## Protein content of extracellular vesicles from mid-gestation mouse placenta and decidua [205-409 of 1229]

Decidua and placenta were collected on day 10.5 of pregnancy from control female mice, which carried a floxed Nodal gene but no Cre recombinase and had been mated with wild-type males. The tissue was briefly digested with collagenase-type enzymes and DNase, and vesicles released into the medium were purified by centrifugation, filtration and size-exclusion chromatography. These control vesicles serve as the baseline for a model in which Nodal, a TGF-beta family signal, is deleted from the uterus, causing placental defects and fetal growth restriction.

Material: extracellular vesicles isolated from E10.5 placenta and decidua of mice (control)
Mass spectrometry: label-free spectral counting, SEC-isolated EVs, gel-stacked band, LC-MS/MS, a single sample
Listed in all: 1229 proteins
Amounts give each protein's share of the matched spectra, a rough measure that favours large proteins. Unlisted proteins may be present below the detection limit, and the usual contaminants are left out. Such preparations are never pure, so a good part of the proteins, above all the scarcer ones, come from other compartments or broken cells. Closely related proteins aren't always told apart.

| rank | gene name | accession | name | share (ppm) |
| --- | --- | --- | --- | --- |
| 205 | Gzma | P11032 | Granzyme A | 1100 |
| 206 | Mgat2 | Q921V5 | Alpha-1,6-mannosyl-glycoprotein 2-beta-N-acetylglucosaminyltransferase | 1000 |
| 207 | Tm9sf3 | Q9ET30 | Transmembrane 9 superfamily member 3 | 1000 |
| 208 | Itih4 | A6X935 | Inter alpha-trypsin inhibitor, heavy chain 4 | 1000 |
| 209 | Pcyox1 | Q9CQF9 | Prenylcysteine oxidase 1 | 1000 |
| 210 | Ap2m1 | P84091 | AP-2 complex subunit mu | 1000 |
| 211 | Rps15a | P62245 | Small ribosomal subunit protein uS8 | 1000 |
| 212 | Lnpep | Q8C129 | Leucyl-cystinyl aminopeptidase | 1000 |
| 213 | Cyp17a1 | P27786 | Steroid 17-alpha-hydroxylase/17,20 lyase | 1000 |
| 214 | Atp1b3 | P97370 | Sodium/potassium-transporting ATPase subunit beta-3 | 1000 |
| 215 | Calu | O35887 | Calumenin | 980 |
| 216 | Gzmb | P04187 | Granzyme B(G,H) | 980 |
| 217 | Stt3a | P46978 | Dolichyl-diphosphooligosaccharide--protein glycosyltransferase subunit STT3A | 980 |
| 218 | Rpl30 | P62889 | Large ribosomal subunit protein eL30 | 980 |
| 219 | Ctsd | P18242 | Cathepsin D | 980 |
| 220 | H3c1 | P68433 | Histone H3.1 | 980 |
| 221 | Psma2 | P49722 | Proteasome subunit alpha type-2 | 980 |
| 222 | Tkt | P40142 | Transketolase | 940 |
| 223 | Mdh2 | P08249 | Malate dehydrogenase, mitochondrial | 940 |
| 224 | Rpl35a | O55142 | Large ribosomal subunit protein eL33 | 940 |
| 225 | Uxs1 | Q91XL3 | UDP-glucuronic acid decarboxylase 1 | 940 |
| 226 | Trpv2 | Q9WTR1 | Transient receptor potential cation channel subfamily V member 2 | 940 |
| 227 | Itga6 | Q61739 | Integrin alpha-6 | 940 |
| 228 | Gc | P21614 | Vitamin D-binding protein | 940 |
| 229 | Pgrmc1 | O55022 | Membrane-associated progesterone receptor component 1 | 940 |
| 230 | Rps13 | P62301 | Small ribosomal subunit protein uS15 | 940 |
| 231 | Dysf | Q9ESD7 | Dysferlin | 940 |
| 232 | Aldh3a2 | P47740 | Aldehyde dehydrogenase family 3 member A2 | 940 |
| 233 | Anxa7 | Q07076 | Annexin A7 | 940 |
| 234 | Rrp12 | Q6P5B0 | RRP12-like protein | 940 |
| 235 | Acox3 | Q9EPL9 | Peroxisomal acyl-coenzyme A oxidase 3 | 940 |
| 236 | Lama4 | P97927 | Laminin subunit alpha-4 | 940 |
| 237 | Scin | Q60604 | Scinderin | 940 |
| 238 | Tubb5 | P99024 | Tubulin beta-5 chain | 940 |
| 239 | Col6a1 | Q04857 | Collagen alpha-1(VI) chain | 940 |
| 240 | Ftl1 | P29391 | Ferritin light chain 1 | 940 |
| 241 | Itpr3 | P70227 | Inositol 1,4,5-trisphosphate-gated calcium channel ITPR3 | 890 |
| 242 | Acly | Q91V92 | ATP-citrate synthase | 890 |
| 243 | Vdac2 | Q60930 | Non-selective voltage-gated ion channel VDAC2 | 890 |
| 244 | Bsg | P18572 | Basigin | 890 |
| 245 | Vtn | P29788 | Vitronectin | 890 |
| 246 | Ywhaz | P63101 | 14-3-3 protein zeta/delta | 890 |
| 247 | Ncln | Q8VCM8 | BOS complex subunit NCLN | 890 |
| 248 | Atp2b1 | G5E829 | Plasma membrane calcium-transporting ATPase 1 | 890 |
| 249 | Tgm2 | P21981 | Protein-glutamine gamma-glutamyltransferase 2 | 890 |
| 250 | Actr2 | P61161 | Actin-related protein 2 | 890 |
| 251 | Emc1 | Q8C7X2 | ER membrane protein complex subunit 1 | 890 |
| 252 | Hspa9 | P38647 | Stress-70 protein, mitochondrial | 890 |
| 253 | Vcl | Q64727 | Vinculin | 890 |
| 254 | Ldlr | P35951 | Low-density lipoprotein receptor | 890 |
| 255 | Rpl15 | Q9CZM2 | Large ribosomal subunit protein eL15 | 890 |
| 256 | Cyp20a1 | Q8BKE6 | Cytochrome P450 20A1 | 890 |
| 257 | H2-D1 | P01899 | H-2 class I histocompatibility antigen, D-B alpha chain | 890 |
| 258 | Ezr | P26040 | Ezrin | 850 |
| 259 | Slc25a4 | P48962 | ADP/ATP translocase 1 | 850 |
| 260 | Abhd12 | Q99LR1 | Lysophosphatidylserine lipase ABHD12 | 850 |
| 261 | Ap2a2 | P17427 | AP-2 complex subunit alpha-2 | 850 |
| 262 | Endod1 | Q8C522 | Endonuclease domain-containing 1 protein | 850 |
| 263 | Q3U7N1 | Q3U7N1 | Large ribosomal subunit protein uL24 | 850 |
| 264 | Rplp2 | P99027 | Large ribosomal subunit protein P2 | 850 |
| 265 | Itga5 | P11688 | Integrin alpha-5 | 850 |
| 266 | Galnt7 | Q80VA0 | N-acetylgalactosaminyltransferase 7 | 850 |
| 267 | Adpgk | Q8VDL4 | ADP-dependent glucokinase | 850 |
| 268 | Cp | Q61147 | Ceruloplasmin | 850 |
| 269 | Tpm4 | Q6IRU2 | Tropomyosin alpha-4 chain | 850 |
| 270 | Col6a2 | Q02788 | Collagen alpha-2(VI) chain | 850 |
| 271 | Nucb2 | P81117 | Nucleobindin-2 | 850 |
| 272 | Slit3 | Q9WVB4 | Slit homolog 3 protein | 810 |
| 273 | Ero1a | Q8R180 | ERO1-like protein alpha | 810 |
| 274 | Myo1e | E9Q634 | Unconventional myosin-Ie | 810 |
| 275 | Lifr | P42703 | Leukemia inhibitory factor receptor | 810 |
| 276 | Aco2 | Q99KI0 | Aconitate hydratase, mitochondrial | 810 |
| 277 | Gnai3 | Q9DC51 | Guanine nucleotide-binding protein G(i) subunit alpha-3 | 810 |
| 278 | Pigs | Q6PD26 | GPI-anchor transamidase component PIGS | 810 |
| 279 | Gna11 | P21278 | Guanine nucleotide-binding protein subunit alpha-11 | 810 |
| 280 | Dync1h1 | Q9JHU4 | Cytoplasmic dynein 1 heavy chain 1 | 810 |
| 281 | Rps3a | P97351 | Small ribosomal subunit protein eS1 | 810 |
| 282 | Copa | Q8CIE6 | Coatomer subunit alpha | 810 |
| 283 | Dnpep | Q9Z2W0 | Aspartyl aminopeptidase | 810 |
| 284 | Jup | Q02257 | Junction plakoglobin | 810 |
| 285 | C4b | P01029 | Complement C4-B | 810 |
| 286 | Prl3d1 | P18121 | Prolactin-3D1 | 770 |
| 287 | Ncstn | P57716 | Nicastrin | 770 |
| 288 | Dnajb11 | Q99KV1 | DnaJ homolog subfamily B member 11 | 770 |
| 289 | Gnb2 | P62880 | Guanine nucleotide-binding protein G(I)/G(S)/G(T) subunit beta-2 | 770 |
| 290 | Cct6a | P80317 | T-complex protein 1 subunit zeta | 770 |
| 291 | Krt18 | P05784 | Keratin, type I cytoskeletal 18 | 770 |
| 292 | Cfh | P06909 | Complement factor H | 770 |
| 293 | Hadha | Q8BMS1 | Trifunctional enzyme subunit alpha, mitochondrial | 770 |
| 294 | Xpnpep1 | Q6P1B1 | Xaa-Pro aminopeptidase 1 | 770 |
| 295 | Cand1 | Q6ZQ38 | Cullin-associated NEDD8-dissociated protein 1 | 770 |
| 296 | Rcn1 | Q05186 | Reticulocalbin-1 | 770 |
| 297 | Acox1 | Q9R0H0 | Peroxisomal acyl-coenzyme A oxidase 1 | 770 |
| 298 | Adam10 | O35598 | Disintegrin and metalloproteinase domain-containing protein 10 | 770 |
| 299 | Dhx9 | O70133 | ATP-dependent RNA helicase A | 770 |
| 300 | Lbp | Q61805 | Lipopolysaccharide-binding protein | 770 |
| 301 | Slc2a3 | P32037 | Solute carrier family 2, facilitated glucose transporter member 3 | 770 |
| 302 | Prkcsh | O08795 | Glucosidase 2 subunit beta | 770 |
| 303 | Psma7 | Q9Z2U0 | Proteasome subunit alpha type-7 | 720 |
| 304 | Cct2 | P80314 | T-complex protein 1 subunit beta | 720 |
| 305 | Pdcd11 | Q6NS46 | Protein RRP5 homolog | 720 |
| 306 | Tuba1b | P05213 | Tubulin alpha-1B chain | 720 |
| 307 | Psma1 | Q9R1P4 | Proteasome subunit alpha type-1 | 720 |
| 308 | Serpine1 | P22777 | Plasminogen activator inhibitor 1 | 720 |
| 309 | Pxdn | Q3UQ28 | Peroxidasin homolog | 720 |
| 310 | Sgpl1 | Q8R0X7 | Sphingosine-1-phosphate lyase 1 | 720 |
| 311 | Dera | Q91YP3 | Deoxyribose-phosphate aldolase | 720 |
| 312 | Vcan | Q62059 | Versican core protein | 720 |
| 313 | Psmb5 | O55234 | Proteasome subunit beta type-5 | 720 |
| 314 | Asph | Q8BSY0 | Aspartyl/asparaginyl beta-hydroxylase | 720 |
| 315 | Ece1 | Q4PZA2 | Endothelin-converting enzyme 1 | 720 |
| 316 | Man1a2 | P39098 | Mannosyl-oligosaccharide 1,2-alpha-mannosidase IB | 720 |
| 317 | Abhd6 | Q8R2Y0 | Monoacylglycerol lipase ABHD6 | 720 |
| 318 | Psmb4 | P99026 | Proteasome subunit beta type-4 | 720 |
| 319 | Hm13 | Q9D8V0 | Signal peptide peptidase | 720 |
| 320 | Ca4 | Q64444 | Carbonic anhydrase 4 | 720 |
| 321 | Ugt1a7 | Q6ZQM8 | UDP-glucuronosyltransferase 1A7 | 720 |
| 322 | Psma4 | Q9R1P0 | Proteasome subunit alpha type-4 | 720 |
| 323 | Gpi | P06745 | Glucose-6-phosphate isomerase | 680 |
| 324 | Padi2 | Q08642 | Protein-arginine deiminase type-2 | 680 |
| 325 | Csnk2a1 | Q60737 | Casein kinase II subunit alpha | 680 |
| 326 | Mlec | Q6ZQI3 | Malectin | 680 |
| 327 | Krt19 | P19001 | Keratin, type I cytoskeletal 19 | 680 |
| 328 | Scarb1 | Q61009 | Scavenger receptor class B member 1 | 680 |
| 329 | Hspa4 | Q61316 | Heat shock 70 kDa protein 4 | 680 |
| 330 | Psmb1 | O09061 | Proteasome subunit beta type-1 | 680 |
| 331 | Mug1 | P28665 | Murinoglobulin-1 | 680 |
| 332 | Ehd1 | Q9WVK4 | EH domain-containing protein 1 | 680 |
| 333 | Itga2 | Q62469 | Integrin alpha-2 | 680 |
| 334 | Actr1a | P61164 | Alpha-centractin | 680 |
| 335 | Itga2b | Q9QUM0 | Integrin alpha-IIb | 680 |
| 336 | Krt8 | P11679 | Keratin, type II cytoskeletal 8 | 680 |
| 337 | P4ha1 | Q60715 | Prolyl 4-hydroxylase subunit alpha-1 | 680 |
| 338 | Fmo2 | Q8K2I3 | Dimethylaniline monooxygenase [N-oxide-forming] 2 | 680 |
| 339 | Isyna1 | Q9JHU9 | Inositol-3-phosphate synthase 1 | 680 |
| 340 | Xdh | Q00519 | Xanthine dehydrogenase/oxidase | 680 |
| 341 | Ctsb | P10605 | Cathepsin B | 680 |
| 342 | Prdx4 | O08807 | Peroxiredoxin-4 | 680 |
| 343 | Psmb2 | Q9R1P3 | Proteasome subunit beta type-2 | 680 |
| 344 | Icam1 | P13597 | Intercellular adhesion molecule 1 | 680 |
| 345 | Rpl3 | P27659 | Large ribosomal subunit protein uL3 | 680 |
| 346 | Cpne3 | Q8BT60 | Copine-3 | 680 |
| 347 | Lonp2 | Q9DBN5 | Lon protease homolog 2, peroxisomal | 680 |
| 348 | Upf1 | Q9EPU0 | Regulator of nonsense transcripts 1 | 680 |
| 349 | Far1 | Q922J9 | Fatty acyl-CoA reductase 1 | 680 |
| 350 | Itga1 | Q3V3R4 | Integrin alpha-1 | 680 |
| 351 | Sel1l | Q9Z2G6 | Protein sel-1 homolog 1 | 680 |
| 352 | Ggt5 | Q9Z2A9 | Glutathione hydrolase 5 proenzyme | 640 |
| 353 | Lgals3 | P16110 | Galectin-3 | 640 |
| 354 | Rpl5 | P47962 | Large ribosomal subunit protein uL18 | 640 |
| 355 | Rps12 | P63323 | Small ribosomal subunit protein eS12 | 640 |
| 356 | Ggt1 | Q60928 | Glutathione hydrolase 1 proenzyme | 640 |
| 357 | Spcs2 | Q9CYN2 | Signal peptidase complex subunit 2 | 640 |
| 358 | Rpl14 | Q9CR57 | Large ribosomal subunit protein eL14 | 640 |
| 359 | Gzme | P08884 | Granzyme E | 640 |
| 360 | Sparc | P07214 | SPARC | 640 |
| 361 | Ssr4 | Q62186 | Translocon-associated protein subunit delta | 640 |
| 362 | Mfge8 | P21956 | Lactadherin | 640 |
| 363 | Uqcrc2 | Q9DB77 | Cytochrome b-c1 complex subunit 2, mitochondrial | 640 |
| 364 | Cct8 | P42932 | T-complex protein 1 subunit theta | 640 |
| 365 | Anxa8 | O35640 | Annexin A8 | 640 |
| 366 | Atp6v0d1 | P51863 | V-type proton ATPase subunit d 1 | 640 |
| 367 | Napa | Q9DB05 | Alpha-soluble NSF attachment protein | 640 |
| 368 | Ctsg | P28293 | Cathepsin G | 640 |
| 369 | Nop2 | Q922K7 | 28S rRNA (cytosine-C(5))-methyltransferase | 640 |
| 370 | Ppp2r1a | Q76MZ3 | Serine/threonine-protein phosphatase 2A 65 kDa regulatory subunit A alpha isoform | 640 |
| 371 | Susd2 | Q9DBX3 | Sushi domain-containing protein 2 | 640 |
| 372 | Atp6v0a2 | P15920 | V-type proton ATPase 116 kDa subunit a 2 | 600 |
| 373 | Vwf | Q8CIZ8 | von Willebrand factor | 600 |
| 374 | Psma6 | Q9QUM9 | Proteasome subunit alpha type-6 | 600 |
| 375 | Tmem43 | Q9DBS1 | Transmembrane protein 43 | 600 |
| 376 | Fga | E9PV24 | Fibrinogen alpha chain | 600 |
| 377 | Cct3 | P80318 | T-complex protein 1 subunit gamma | 600 |
| 378 | Sri | Q6P069 | Sorcin | 600 |
| 379 | Nectin2 | P32507 | Nectin-2 | 600 |
| 380 | Psmd7 | P26516 | 26S proteasome non-ATPase regulatory subunit 7 | 600 |
| 381 | Alad | P10518 | Delta-aminolevulinic acid dehydratase | 600 |
| 382 | Cdh5 | P55284 | Cadherin-5 | 600 |
| 383 | Cdc42 | P60766 | Cell division control protein 42 homolog | 600 |
| 384 | Lgals3bp | Q07797 | Galectin-3-binding protein | 600 |
| 385 | B4galt1 | P15535 | Beta-1,4-galactosyltransferase 1 | 600 |
| 386 | Pam | P97467 | Peptidyl-glycine alpha-amidating monooxygenase | 600 |
| 387 | Niban2 | Q8R1F1 | Protein Niban 2 | 600 |
| 388 | Psmd13 | Q9WVJ2 | 26S proteasome non-ATPase regulatory subunit 13 | 600 |
| 389 | Ap1b1 | O35643 | AP-1 complex subunit beta-1 | 600 |
| 390 | Rpl22 | P67984 | Large ribosomal subunit protein eL22 | 600 |
| 391 | Alpl | P09242 | Alkaline phosphatase, tissue-nonspecific isozyme | 600 |
| 392 | Uba1 | Q02053 | Ubiquitin-like modifier-activating enzyme 1 | 600 |
| 393 | Afp | P02772 | Alpha-fetoprotein | 600 |
| 394 | Wdr1 | O88342 | WD repeat-containing protein 1 | 600 |
| 395 | Nrk | Q9R0G8 | Nik-related protein kinase | 600 |
| 396 | Cpne1 | Q8C166 | Copine-1 | 600 |
| 397 | Mia3 | Q8BI84 | Transport and Golgi organization protein 1 homolog | 600 |
| 398 | Pecam1 | Q08481 | Platelet endothelial cell adhesion molecule | 600 |
| 399 | Rac1 | P63001 | Ras-related C3 botulinum toxin substrate 1 | 600 |
| 400 | Tpi1 | P17751 | Triosephosphate isomerase | 550 |
| 401 | Ddb1 | Q3U1J4 | DNA damage-binding protein 1 | 550 |
| 402 | Lap3 | Q9CPY7 | Cytosol aminopeptidase | 550 |
| 403 | Tcp1 | P11983 | T-complex protein 1 subunit alpha | 550 |
| 404 | Plg | P20918 | Plasminogen | 550 |
| 405 | Cyb5b | Q9CQX2 | Cytochrome b5 type B | 550 |
| 406 | P4ha2 | Q60716 | Prolyl 4-hydroxylase subunit alpha-2 | 550 |
| 407 | Os9 | Q8K2C7 | Protein OS-9 | 550 |
| 408 | Eef1a1 | P10126 | Elongation factor 1-alpha 1 | 550 |
| 409 | Ccdc47 | Q9D024 | PAT complex subunit CCDC47 | 550 |